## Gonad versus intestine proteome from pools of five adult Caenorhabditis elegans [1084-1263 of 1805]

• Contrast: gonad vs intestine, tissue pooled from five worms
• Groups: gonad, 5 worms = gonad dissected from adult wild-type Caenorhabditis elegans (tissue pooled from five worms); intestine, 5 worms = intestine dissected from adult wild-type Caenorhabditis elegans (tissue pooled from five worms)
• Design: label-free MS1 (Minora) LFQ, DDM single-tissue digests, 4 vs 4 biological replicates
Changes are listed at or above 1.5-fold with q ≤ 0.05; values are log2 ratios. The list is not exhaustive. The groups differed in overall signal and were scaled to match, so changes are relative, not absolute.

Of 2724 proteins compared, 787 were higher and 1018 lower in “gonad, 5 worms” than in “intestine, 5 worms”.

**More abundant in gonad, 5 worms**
{"gene": "cfim-1", "description": "Cleavage and polyadenylation specificity factor subunit 5", "log2 fold change": "+2.0", "replicates agreeing": "4/4"}
{"gene": "cgh-1", "description": "ATP-dependent RNA helicase cgh-1", "log2 fold change": "+2.0", "replicates agreeing": "4/4"}
{"gene": "let-716", "description": "S1 motif domain-containing protein", "log2 fold change": "+2.0", "replicates agreeing": "4/4"}
{"gene": "CELE_H34C03.2", "description": "Ubiquitin carboxyl-terminal hydrolase", "log2 fold change": "+2.0", "replicates agreeing": "4/4"}
{"gene": "dkc-1", "description": "Putative H/ACA ribonucleoprotein complex subunit 4", "log2 fold change": "+2.0", "replicates agreeing": "4/4"}
{"gene": "F44G4.1", "description": "Brix domain-containing protein F44G4.1", "log2 fold change": "+2.0", "replicates agreeing": "4/4"}
{"gene": "CELE_Y14H12B.1", "description": "C2H2-type domain-containing protein", "log2 fold change": "+2.0", "replicates agreeing": "4/4"}
{"gene": "npp-16", "description": "Nuclear pore complex protein npp-16", "log2 fold change": "+2.0", "replicates agreeing": "4/4"}
{"gene": "Y48B6A.1", "description": "Ribosome biogenesis protein BOP1 homolog", "log2 fold change": "+2.0", "replicates agreeing": "4/4"}
{"gene": "fnta-1", "description": "FarNesylTransferase, Alpha subunit", "log2 fold change": "+2.0", "replicates agreeing": "4/4"}
{"gene": "maph-1.2", "description": "Microtubule-Associated Protein Homolog", "log2 fold change": "+2.0", "replicates agreeing": "4/4"}
{"gene": "pqn-87", "description": "MATH domain-containing protein", "log2 fold change": "+2.0", "replicates agreeing": "4/4"}
{"gene": "lsm-8", "description": "U6 snRNA-associated Sm-like protein LSm8", "log2 fold change": "+2.0", "replicates agreeing": "4/4"}
{"gene": "pus-1", "description": "PseudoU_synth_1 domain-containing protein", "log2 fold change": "+2.0", "replicates agreeing": "4/4"}
{"gene": "eftu-2", "description": "Tr-type G domain-containing protein", "log2 fold change": "+1.9", "replicates agreeing": "4/4"}
{"gene": "CELE_F19B6.1", "description": "Uridine kinase", "log2 fold change": "+1.9", "replicates agreeing": "4/4"}
{"gene": "ruvb-1", "description": "RuvB-like 1", "log2 fold change": "+1.9", "replicates agreeing": "4/4"}
{"gene": "erh-1", "description": "Enhancer of rudimentary homolog", "log2 fold change": "+1.9", "replicates agreeing": "4/4"}
{"gene": "sup-46", "description": "SUPpressor", "log2 fold change": "+1.9", "replicates agreeing": "4/4"}
{"gene": "ubxn-6", "description": "UBX domain-containing protein 6", "log2 fold change": "+1.9", "replicates agreeing": "4/4"}
{"gene": "CELE_Y73E7A.1", "description": "HMG box domain-containing protein", "log2 fold change": "+1.9", "replicates agreeing": "4/4"}
{"gene": "C16C10.4", "description": "Probable histone deacetylase complex subunit SAP18", "log2 fold change": "+1.9", "replicates agreeing": "4/4"}
{"gene": "skr-18", "description": "Skp1-related protein", "log2 fold change": "+1.9", "replicates agreeing": "4/4"}
{"gene": "smo-1", "description": "Small ubiquitin-related modifier", "log2 fold change": "+1.9", "replicates agreeing": "4/4"}
{"gene": "nhl-2", "description": "NHL (Ring finger b-box coiled coil) domain containing", "log2 fold change": "+1.9", "replicates agreeing": "4/4"}
{"gene": "CELE_Y92H12BR.2", "description": "Chromatin target of PRMT1 protein C-terminal domain-containing protein", "log2 fold change": "+1.9", "replicates agreeing": "4/4"}
{"gene": "CELE_T01C3.2", "description": "Transcription and mRNA export factor ENY2", "log2 fold change": "+1.9", "replicates agreeing": "4/4"}
{"gene": "znf-593", "description": "Zinc finger protein 593 homolog", "log2 fold change": "+1.9", "replicates agreeing": "4/4"}
{"gene": "smn-1", "description": "Survival motor neuron protein", "log2 fold change": "+1.9", "replicates agreeing": "4/4"}
{"gene": "aos-1", "description": "SUMO-activating enzyme subunit aos-1", "log2 fold change": "+1.9", "replicates agreeing": "4/4"}
{"gene": "CELE_K05C4.5", "description": "WD_REPEATS_REGION domain-containing protein", "log2 fold change": "+1.9", "replicates agreeing": "4/4"}
{"gene": "Y54E10A.10", "description": "Ribosome production factor 2 homolog", "log2 fold change": "+1.9", "replicates agreeing": "4/4"}
{"gene": "bub-3", "description": "Mitotic checkpoint protein bub-3", "log2 fold change": "+1.9", "replicates agreeing": "4/4"}
{"gene": "CELE_Y54G11A.2", "description": "Coiled-coil domain-containing protein 25", "log2 fold change": "+1.9", "replicates agreeing": "4/4"}
{"gene": "nola-3", "description": "Putative H/ACA ribonucleoprotein complex subunit 3", "log2 fold change": "+1.9", "replicates agreeing": "4/4"}
{"gene": "CELE_Y54E10BR.4", "description": "RNA-binding protein NOB1", "log2 fold change": "+1.9", "replicates agreeing": "4/4"}
{"gene": "eif-2bdelta", "description": "Eukaryotic Initiation Factor", "log2 fold change": "+1.9", "replicates agreeing": "4/4"}
{"gene": "CELE_H06I04.3", "description": "Putative rRNA methyltransferase", "log2 fold change": "+1.9", "replicates agreeing": "4/4"}
{"gene": "ZK512.2", "description": "Probable ATP-dependent RNA helicase DDX55 homolog", "log2 fold change": "+1.9", "replicates agreeing": "4/4"}
{"gene": "vbh-1", "description": "RNA helicase", "log2 fold change": "+1.8", "replicates agreeing": "4/4"}
{"gene": "npp-12", "description": "Nuclear Pore complex Protein", "log2 fold change": "+1.8", "replicates agreeing": "4/4"}
{"gene": "lpd-6", "description": "Brix domain-containing protein", "log2 fold change": "+1.8", "replicates agreeing": "4/4"}
{"gene": "K12H4.3", "description": "Ribosome biogenesis protein BRX1 homolog", "log2 fold change": "+1.8", "replicates agreeing": "4/4"}
{"gene": "sftb-6", "description": "Splicing factor 3B subunit 6-like protein", "log2 fold change": "+1.8", "replicates agreeing": "4/4"}
{"gene": "gldi-11", "description": "SURF6 homolog gldi-11", "log2 fold change": "+1.8", "replicates agreeing": "4/4"}
{"gene": "fln-1", "description": "Calponin-homology (CH) domain-containing protein", "log2 fold change": "+1.8", "replicates agreeing": "4/4"}
{"gene": "cyn-12", "description": "Peptidyl-prolyl cis-trans isomerase", "log2 fold change": "+1.8", "replicates agreeing": "4/4"}
{"gene": "rbm-34", "description": "RNA Binding Motif protein homolog", "log2 fold change": "+1.8", "replicates agreeing": "4/4"}
{"gene": "T01D1.4", "description": "Probable inactive acireductone dioxygenase 1", "log2 fold change": "+1.8", "replicates agreeing": "4/4"}
{"gene": "mlc-4", "description": "Myosin regulatory light chain", "log2 fold change": "+1.8", "replicates agreeing": "4/4"}
{"gene": "dao-5", "description": "Nucleolar protein dao-5", "log2 fold change": "+1.8", "replicates agreeing": "4/4"}
{"gene": "srp-7", "description": "SERPIN domain-containing protein", "log2 fold change": "+1.8", "replicates agreeing": "4/4"}
{"gene": "ruvb-2", "description": "RuvB-like 2", "log2 fold change": "+1.8", "replicates agreeing": "4/4"}
{"gene": "pno-1", "description": "RNA-binding protein pno-1", "log2 fold change": "+1.8", "replicates agreeing": "4/4"}
{"gene": "nsun-2", "description": "tRNA (cytosine(34)-C(5))-methyltransferase", "log2 fold change": "+1.8", "replicates agreeing": "4/4"}
{"gene": "mrps-18.c", "description": "Mitochondrial Ribosomal Protein, Small", "log2 fold change": "+1.8", "replicates agreeing": "4/4"}
{"gene": "inos-1", "description": "inositol-3-phosphate synthase", "log2 fold change": "+1.8", "replicates agreeing": "4/4"}
{"gene": "wdr-12", "description": "Ribosome biogenesis protein WDR12 homolog", "log2 fold change": "+1.8", "replicates agreeing": "4/4"}
{"gene": "npp-11", "description": "Nuclear Pore complex Protein", "log2 fold change": "+1.8", "replicates agreeing": "4/4"}
{"gene": "skr-2", "description": "Skp1-related protein", "log2 fold change": "+1.8", "replicates agreeing": "4/4"}
{"gene": "CELE_F27C1.6", "description": "Small-subunit processome", "log2 fold change": "+1.8", "replicates agreeing": "4/4"}
{"gene": "ZK1127.4", "description": "Protein BCCIP homolog", "log2 fold change": "+1.8", "replicates agreeing": "4/4"}
{"gene": "ran-2", "description": "Ran GTPase-activating protein 2", "log2 fold change": "+1.8", "replicates agreeing": "4/4"}
{"gene": "rpb-10", "description": "DNA-directed RNA polymerases I, II, and III subunit RPABC5", "log2 fold change": "+1.8", "replicates agreeing": "4/4"}
{"gene": "lea-1", "description": "Plant Late Embryo Abundant (LEA) related", "log2 fold change": "+1.8", "replicates agreeing": "4/4"}
{"gene": "npp-9", "description": "Nuclear Pore complex Protein", "log2 fold change": "+1.8", "replicates agreeing": "4/4"}
{"gene": "sip-1", "description": "Stress-induced protein 1", "log2 fold change": "+1.8", "replicates agreeing": "4/4"}
{"gene": "sfa-1", "description": "Branchpoint-bridging protein", "log2 fold change": "+1.7", "replicates agreeing": "4/4"}
{"gene": "ima-2", "description": "Importin subunit alpha-2", "log2 fold change": "+1.7", "replicates agreeing": "4/4"}
{"gene": "B0511.6", "description": "ATP-dependent RNA helicase", "log2 fold change": "+1.7", "replicates agreeing": "4/4"}
{"gene": "eif-2Bgamma", "description": "Translation initiation factor eIF2B subunit gamma", "log2 fold change": "+1.7", "replicates agreeing": "4/4"}
{"gene": "nog-1", "description": "Nucleolar GTP-binding protein 1", "log2 fold change": "+1.7", "replicates agreeing": "4/4"}
{"gene": "ran-5", "description": "RanBD1 domain-containing protein", "log2 fold change": "+1.7", "replicates agreeing": "4/4"}
{"gene": "zyg-9", "description": "Zygote defective protein 9", "log2 fold change": "+1.7", "replicates agreeing": "4/4"}
{"gene": "rab-8", "description": "RAB family", "log2 fold change": "+1.7", "replicates agreeing": "4/4"}
{"gene": "mlc-3", "description": "Myosin, essential light chain", "log2 fold change": "+1.7", "replicates agreeing": "4/4"}
{"gene": "ule-5", "description": "Uterine Lumin Expressed/locailized", "log2 fold change": "+1.7", "replicates agreeing": "4/4"}
{"gene": "ntl-2", "description": "NOT2_3_5 domain-containing protein", "log2 fold change": "+1.7", "replicates agreeing": "4/4"}
{"gene": "ngp-1", "description": "Nucleolar GTP-binding protein 2", "log2 fold change": "+1.7", "replicates agreeing": "4/4"}
{"gene": "xpo-1", "description": "Importin N-terminal domain-containing protein", "log2 fold change": "+1.7", "replicates agreeing": "4/4"}
{"gene": "snrp-200", "description": "U5 small nuclear ribonucleoprotein 200 kDa helicase", "log2 fold change": "+1.7", "replicates agreeing": "4/4"}
{"gene": "srrt-1", "description": "Serrate RNA effector molecule homolog", "log2 fold change": "+1.7", "replicates agreeing": "4/4"}
{"gene": "sqv-4", "description": "UDP-glucose 6-dehydrogenase", "log2 fold change": "+1.7", "replicates agreeing": "4/4"}
{"gene": "cwc-15", "description": "Spliceosome-associated protein CWC15 homolog", "log2 fold change": "+1.7", "replicates agreeing": "4/4"}
{"gene": "hrpu-2", "description": "Heterogeneous nuclear RibonucleoProtein U", "log2 fold change": "+1.7", "replicates agreeing": "4/4"}
{"gene": "eif-2bbeta", "description": "Eukaryotic Initiation Factor", "log2 fold change": "+1.7", "replicates agreeing": "4/4"}
{"gene": "prp-31", "description": "U4/U6 small nuclear ribonucleoprotein Prp31", "log2 fold change": "+1.7", "replicates agreeing": "4/4"}
{"gene": "rpb-6", "description": "Probable DNA-directed RNA polymerases I, II, and III subunit RPABC2", "log2 fold change": "+1.7", "replicates agreeing": "4/4"}
{"gene": "cec-5", "description": "Chromo domain-containing protein", "log2 fold change": "+1.7", "replicates agreeing": "4/4"}
{"gene": "CELE_W09C5.1", "description": "Ribosome biogenesis protein NSA2 homolog", "log2 fold change": "+1.7", "replicates agreeing": "4/4"}

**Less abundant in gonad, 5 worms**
{"gene": "coq-8", "name": "Atypical kinase coq-8, mitochondrial", "log2 fold change": -2.3, "replicates agreeing": "4/4"}
{"gene": "hach-1", "name": "3-hydroxyisobutyryl-CoA hydrolase, mitochondrial", "log2 fold change": -2.3, "replicates agreeing": "4/4"}
{"gene": "mce-1", "name": "Mitochondrial methylmalonyl-CoA epimerase", "log2 fold change": -2.3, "replicates agreeing": "4/4"}
{"gene": "asp-3", "name": "Aspartic protease 3", "log2 fold change": -2.3, "replicates agreeing": "4/4"}
{"gene": "crt-1", "name": "Calreticulin", "log2 fold change": -2.2, "replicates agreeing": "4/4"}
{"gene": "F27D4.1", "name": "Probable electron transfer flavoprotein subunit alpha, mitochondrial", "log2 fold change": -2.2, "replicates agreeing": "4/4"}
{"gene": "dnj-29", "name": "J domain-containing protein", "log2 fold change": -2.2, "replicates agreeing": "4/4"}
{"gene": "mpc-2", "name": "Probable mitochondrial pyruvate carrier 2", "log2 fold change": -2.2, "replicates agreeing": "4/4"}
{"gene": "atln-1", "name": "GB1/RHD3-type G domain-containing protein", "log2 fold change": -2.2, "replicates agreeing": "4/4"}
{"gene": "CELE_F46H5.7", "name": "AMPK1_CBM domain-containing protein", "log2 fold change": -2.2, "replicates agreeing": "4/4"}
{"gene": "CELE_F23C8.5", "name": "Electron transfer flavoprotein subunit beta", "log2 fold change": -2.2, "replicates agreeing": "4/4"}
{"gene": "pccb-1", "name": "Propionyl Coenzyme A Carboxylase Beta subunit", "log2 fold change": -2.2, "replicates agreeing": "4/4"}
{"gene": "ebp-1", "name": "Microtubule End Binding Protein", "log2 fold change": -2.2, "replicates agreeing": "4/4"}
{"gene": "CELE_Y105E8A.11", "name": "BolA-like protein 3", "log2 fold change": -2.2, "replicates agreeing": "4/4"}
{"gene": "pdi-2", "name": "Protein disulfide-isomerase 2", "log2 fold change": -2.2, "replicates agreeing": "4/4"}
{"gene": "gdh-1", "name": "Glutamate dehydrogenase", "log2 fold change": -2.2, "replicates agreeing": "4/4"}
{"gene": "CELE_F49E2.5", "name": "Nucleolar protein 16", "log2 fold change": -2.2, "replicates agreeing": "4/4"}
{"gene": "rab-18", "name": "Ras-related protein Rab-18", "log2 fold change": -2.2, "replicates agreeing": "4/4"}
{"gene": "dpm-1", "name": "Dolichol-phosphate mannosyltransferase subunit 1", "log2 fold change": -2.2, "replicates agreeing": "4/4"}
{"gene": "B0205.12", "name": "YtxH domain-containing protein", "log2 fold change": -2.2, "replicates agreeing": "4/4"}
{"gene": "CELE_T02H6.11", "name": "Cytochrome b-c1 complex subunit 7", "log2 fold change": -2.2, "replicates agreeing": "4/4"}
{"gene": "grld-1", "name": "Glutamate Receptor Level Decreased", "log2 fold change": -2.1, "replicates agreeing": "3/3"}
{"gene": "C14H10.3", "name": "Pyridoxal-dependent decarboxylase domain-containing protein 1", "log2 fold change": -2.1, "replicates agreeing": "3/3"}
{"gene": "fgt-1", "name": "Facilitated glucose transporter protein 1", "log2 fold change": -2.1, "replicates agreeing": "3/3"}
{"gene": "anc-1", "name": "Nuclear anchorage protein 1", "log2 fold change": -2.1, "replicates agreeing": "4/4"}
{"gene": "erp-44.1", "name": "Thioredoxin domain-containing protein", "log2 fold change": -2.1, "replicates agreeing": "4/4"}
{"gene": "ragc-1", "name": "RAs-related GTP binding protein C homolog", "log2 fold change": -2.1, "replicates agreeing": "3/3"}
{"gene": "pcca-1", "name": "Propionyl-CoA carboxylase alpha chain, mitochondrial", "log2 fold change": -2.1, "replicates agreeing": "4/4"}
{"gene": "perm-3", "name": "ER membrane protein complex subunit 4", "log2 fold change": -2.1, "replicates agreeing": "4/4"}
{"gene": "F09G8.7", "name": "Uncharacterized protein F09G8.7", "log2 fold change": -2.1, "replicates agreeing": "3/3"}
{"gene": "CELE_ZC477.3", "name": "Coiled-coil domain-containing protein 51", "log2 fold change": -2.1, "replicates agreeing": "4/4"}
{"gene": "arl-1", "name": "ADP-ribosylation factor-like protein 1", "log2 fold change": -2.1, "replicates agreeing": "4/4"}
{"gene": "gpb-1", "name": "Guanine nucleotide-binding protein subunit beta-1", "log2 fold change": -2.1, "replicates agreeing": "4/4"}
{"gene": "tba-4", "name": "Tubulin alpha chain", "log2 fold change": -2.1, "replicates agreeing": "4/4"}
{"gene": "acdh-12", "name": "Acyl CoA DeHydrogenase", "log2 fold change": -2.1, "replicates agreeing": "4/4"}
{"gene": "lpd-9", "name": "LiPid Depleted", "log2 fold change": -2.0, "replicates agreeing": "4/4"}
{"gene": "CELE_Y71F9AL.9", "name": "CUE domain-containing protein", "log2 fold change": -2.0, "replicates agreeing": "4/4"}
{"gene": "aagr-3", "name": "DUF5110 domain-containing protein", "log2 fold change": -2.0, "replicates agreeing": "4/4"}
{"gene": "ogdh-1", "name": "2-oxoglutarate dehydrogenase, mitochondrial", "log2 fold change": -2.0, "replicates agreeing": "4/4"}
{"gene": "ampd-1", "name": "AMP deaminase", "log2 fold change": -2.0, "replicates agreeing": "4/4"}
{"gene": "pyr-1", "name": "Multifunctional protein pyr-1", "log2 fold change": -2.0, "replicates agreeing": "4/4"}
{"gene": "vpr-1", "name": "Major sperm protein", "log2 fold change": -2.0, "replicates agreeing": "4/4"}
{"gene": "egl-4", "name": "cGMP-dependent protein kinase egl-4", "log2 fold change": -2.0, "replicates agreeing": "4/4"}
{"gene": "ard-1", "name": "Alcohol/Ribitol Dehydrogenase family", "log2 fold change": -2.0, "replicates agreeing": "4/4"}
{"gene": "ostd-1", "name": "Dolichyl-diphosphooligosaccharide--protein glycosyltransferase subunit 2", "log2 fold change": -2.0, "replicates agreeing": "4/4"}
{"gene": "asp-4", "name": "Aspartic protease 4", "log2 fold change": -2.0, "replicates agreeing": "4/4"}
{"gene": "clec-47", "name": "C-type lectin domain-containing protein", "log2 fold change": -2.0, "replicates agreeing": "3/3"}
{"gene": "sdhd-1", "name": "Putative succinate dehydrogenase [ubiquinone] cytochrome b small subunit, mitochondrial", "log2 fold change": -2.0, "replicates agreeing": "4/4"}
{"gene": "C29H12.2", "name": "TPT domain-containing protein", "log2 fold change": -2.0, "replicates agreeing": "3/3"}
{"gene": "CELE_F44E7.9", "name": "Rab5-interacting protein", "log2 fold change": -1.9, "replicates agreeing": "4/4"}
{"gene": "sel-11", "name": "E3 ubiquitin-protein ligase hrd-1", "log2 fold change": -1.9, "replicates agreeing": "2/2"}
{"gene": "ent-2", "name": "Equilibrative Nucleoside Transporter", "log2 fold change": -1.9, "replicates agreeing": "4/4"}
{"gene": "ctc-2", "name": "Cytochrome c oxidase subunit 2", "log2 fold change": -1.9, "replicates agreeing": "4/4"}
{"gene": "alh-11", "name": "Aldedh domain-containing protein", "log2 fold change": -1.9, "replicates agreeing": "4/4"}
{"gene": "CELE_R151.2", "name": "ribose-phosphate diphosphokinase", "log2 fold change": -1.9, "replicates agreeing": "4/4"}
{"gene": "tram-1", "name": "Translocating chain-associated membrane protein", "log2 fold change": -1.9, "replicates agreeing": "4/4"}
{"gene": "ret-1", "name": "Reticulon-like protein", "log2 fold change": -1.9, "replicates agreeing": "4/4"}
{"gene": "cox-7c", "name": "Cytochrome c oxidase polypeptide VIIc", "log2 fold change": -1.9, "replicates agreeing": "4/4"}
{"gene": "cyn-5", "name": "Peptidyl-prolyl cis-trans isomerase 5", "log2 fold change": -1.9, "replicates agreeing": "4/4"}
{"gene": "ctc-1", "name": "Cytochrome c oxidase subunit 1", "log2 fold change": -1.9, "replicates agreeing": "4/4"}
{"gene": "spcs-3", "name": "Signal peptidase complex subunit 3", "log2 fold change": -1.9, "replicates agreeing": "4/4"}
{"gene": "C35D10.1", "name": "ER membrane protein complex subunit 7 homolog", "log2 fold change": -1.9, "replicates agreeing": "4/4"}
{"gene": "CELE_T13H5.8", "name": "Cleft lip and palate transmembrane protein 1-like protein", "log2 fold change": -1.9, "replicates agreeing": "4/4"}
{"gene": "spcs-1", "name": "Signal peptidase complex subunit 1", "log2 fold change": -1.9, "replicates agreeing": "2/2"}
{"gene": "glrx-22", "name": "Glutaredoxin domain-containing protein", "log2 fold change": -1.9, "replicates agreeing": "4/4"}
{"gene": "coq-6", "name": "Ubiquinone biosynthesis monooxygenase COQ6, mitochondrial", "log2 fold change": -1.9, "replicates agreeing": "4/4"}
{"gene": "gpc-2", "name": "G protein gamma domain-containing protein", "log2 fold change": -1.8, "replicates agreeing": "4/4"}
{"gene": "tag-131", "name": "Neuferricin homolog", "log2 fold change": -1.8, "replicates agreeing": "4/4"}
{"gene": "enpl-1", "name": "Endoplasmin homolog", "log2 fold change": -1.8, "replicates agreeing": "4/4"}
{"gene": "CELE_T27E9.2", "name": "Cytochrome b-c1 complex subunit 6", "log2 fold change": -1.8, "replicates agreeing": "4/4"}
{"gene": "dhs-21", "name": "L-xylulose reductase", "log2 fold change": -1.8, "replicates agreeing": "4/4"}
{"gene": "emc-3", "name": "ER membrane protein complex subunit 3", "log2 fold change": -1.8, "replicates agreeing": "4/4"}
{"gene": "mai-2", "name": "ATPase inhibitor mai-2, mitochondrial", "log2 fold change": -1.8, "replicates agreeing": "4/4"}
{"gene": "dyn-1", "name": "Dynamin", "log2 fold change": -1.8, "replicates agreeing": "4/4"}
{"gene": "vms-1", "name": "tRNA endonuclease vms-1", "log2 fold change": -1.8, "replicates agreeing": "3/3"}
{"gene": "pezo-1", "name": "Piezo-type mechanosensitive ion channel component 1", "log2 fold change": -1.8, "replicates agreeing": "3/3"}
{"gene": "lmtr-2", "name": "Ragulator complex protein LAMTOR2 homolog", "log2 fold change": -1.8, "replicates agreeing": "4/4"}
{"gene": "cts-1", "name": "Probable citrate synthase, mitochondrial", "log2 fold change": -1.8, "replicates agreeing": "4/4"}
{"gene": "misc-1", "name": "Mitochondrial 2-oxoglutarate/malate carrier protein", "log2 fold change": -1.8, "replicates agreeing": "4/4"}
{"gene": "nra-2", "name": "Nicalin", "log2 fold change": -1.8, "replicates agreeing": "4/4"}
{"gene": "ttr-2", "name": "Transthyretin-like protein 2", "log2 fold change": -1.8, "replicates agreeing": "3/3"}
{"gene": "CELE_ZK418.5", "name": "BOS complex subunit TMEM147", "log2 fold change": -1.8, "replicates agreeing": "4/4"}
{"gene": "alg-2", "name": "Protein argonaute", "log2 fold change": -1.8, "replicates agreeing": "4/4"}
{"gene": "haf-3", "name": "HAlF transporter (PGP related)", "log2 fold change": -1.8, "replicates agreeing": "4/4"}
{"gene": "ivd-1", "name": "Isovaleryl-CoA dehydrogenase, mitochondrial", "log2 fold change": -1.8, "replicates agreeing": "4/4"}
{"gene": "pod-2", "name": "acetyl-CoA carboxylase", "log2 fold change": -1.8, "replicates agreeing": "4/4"}
{"gene": "cpl-1", "name": "Cathepsin L-like", "log2 fold change": -1.8, "replicates agreeing": "4/4"}
{"gene": "C25H3.7", "name": "GST_C_6 domain-containing protein", "log2 fold change": -1.8, "replicates agreeing": "4/4"}
{"gene": "cisd-3.2", "name": "CDGSH Iron Sulfur Domain protein homolog", "log2 fold change": -1.8, "replicates agreeing": "4/4"}
{"gene": "ttr-35", "name": "TransThyretin-Related family domain", "log2 fold change": -1.8, "replicates agreeing": "4/4"}